== glp1 (Germin-like protein) in Zea mays ==

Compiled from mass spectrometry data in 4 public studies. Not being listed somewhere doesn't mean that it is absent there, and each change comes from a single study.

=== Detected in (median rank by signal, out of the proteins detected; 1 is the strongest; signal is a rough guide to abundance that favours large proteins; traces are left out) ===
- leaf (Zea mays with Bipolaris maydis) — no. 6 of 680 (1 study)
- leaf — no. 16 of 1600 (2 studies, 3 to 30)

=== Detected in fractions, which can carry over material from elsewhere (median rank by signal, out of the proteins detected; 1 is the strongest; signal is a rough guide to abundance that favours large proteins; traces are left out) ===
- leaf, depleted of abundant proteins — no. 49 of 2100 (1 study)

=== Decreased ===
- RuBisCO-depleted leaf extracts of maize inbred B73; drought (10 days) vs well-watered, in inbred B73: 2× (n=3)
- leaves of popcorn maize seedlings of the osmotic-tolerant inbred line 1824-2; PEG osmotic stress vs control in tolerant line: 6.3× (n=3)
- leaves of popcorn maize seedlings of the osmotic-sensitive inbred line 1877-3; PEG osmotic stress vs control in sensitive line: 27× (n=3)